## Rattus norvegicus Smpdl3b (Acid sphingomyelinase-like phosphodiesterase)

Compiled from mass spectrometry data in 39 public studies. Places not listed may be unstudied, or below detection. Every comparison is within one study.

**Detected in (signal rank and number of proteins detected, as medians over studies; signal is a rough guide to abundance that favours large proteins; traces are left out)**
- intestinal fluid | no. 200 of 480 (1 study)
- Sertoli cells | no. 710 of 4400 (1 study)
- saliva | no. 230 of 360 (1 study)
- blood | no. 600 of 1400 (1 study)
- PC12 cells | no. 1200 of 3900 (1 study)
- R28 cells | no. 1200 of 4200 (1 study)
- skeletal muscle | no. 1200 of 3400 (1 study)
- testis | no. 1600 of 5600 (1 study)
- medial prefrontal cortex | no. 1600 of 4500 (1 study)
- urine | no. 1000 of 1900 (1 study)
- hippocampus | no. 1600 of 4800 (7 studies, 1400 to 2800)
- nucleus accumbens | no. 2000 of 5900 (2 studies, 1100 to 3000)
- cardiomyocytes | no. 2100 of 5500 (1 study)
- spermatids | no. 2200 of 4200 (1 study)
- cardiomyocyte-neuron co-culture | no. 1700 of 2500 (1 study)
- cultured neuronal cells | no. 2800 of 6300 (1 study)
- spermatocytes | no. 2300 of 4300 (1 study)
- bone marrow mesenchymal stromal cells | no. 3200 of 7300 (1 study)
- prostate | no. 2300 of 3900 (1 study)
- NR8383 cells | no. 3000 of 6000 (1 study)
- astrocytes | no. 2300 of 3700 (1 study)
- submandibular gland | no. 2700 of 4700 (1 study)
- medial amygdala | no. 2600 of 4500 (1 study)
- lung | no. 3500 of 7600 (2 studies, 2500 to 4400)
- heart | no. 3300 of 6700 (1 study)
- frontal cortex | no. 3200 of 5800 (2 studies, 3100 to 3300)
- kidney | no. 3800 of 7600 (2 studies, 3100 to 4600)
- cerebellum molecular layer | no. 3200 of 5100 (1 study)
- heart primordium | no. 4500 of 7200 (1 study)
- neurointermediate lobe of pituitary | no. 4600 of 7400 (2 studies, 4200 to 4900)

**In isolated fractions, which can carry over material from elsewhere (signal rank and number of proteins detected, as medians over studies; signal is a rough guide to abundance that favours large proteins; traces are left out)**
- cultured neuronal cells, culture medium | no. 840 of 2900 (1 study)

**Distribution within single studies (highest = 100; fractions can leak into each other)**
- skeletal muscle 100, testis 70, lung 35, kidney 16

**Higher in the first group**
- bile acid diet (1% w/w, 10 days) vs control diet — colonic epithelial cells isolated from male Wistar Munich rats — 1.4-fold (n=5)
- Tbx18 transduction vs GFP transduction — neonatal rat ventricular myocytes in culture — 1.3-fold (n=5)

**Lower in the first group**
- angiotumoroid (tumor cells plus microvascular fragments) vs microvascular fragment spheroid — angiotumoroids of primary rat breast tumor cells co-cultured with adipose-derived microvascular fragments in low-attachment culture vs spheroids of rat adipose-derived microvascular fragments grown in low-attachment culture — 1.8-fold (n=4)
- 1 day of differentiation vs undifferentiated myoblasts — membrane-enriched fraction of rat L6 myoblast cell line differentiated into myotubes — 1.3-fold (n=3)
- 3 days of differentiation vs undifferentiated myoblasts — membrane-enriched fraction of rat L6 myoblast cell line differentiated into myotubes — 1.8-fold (n=3)

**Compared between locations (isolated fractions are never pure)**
- nucleus vs total lysate — Rattus norvegicus INS-1E cells — 4.9-fold higher (n=3)
- lung vs kidney — Rattus norvegicus — 2.1-fold higher (n=4)
- leg muscle vs kidney — Rattus norvegicus — 6.9-fold higher (n=4)
- testis vs kidney — Rattus norvegicus — 4.5-fold higher (n=4)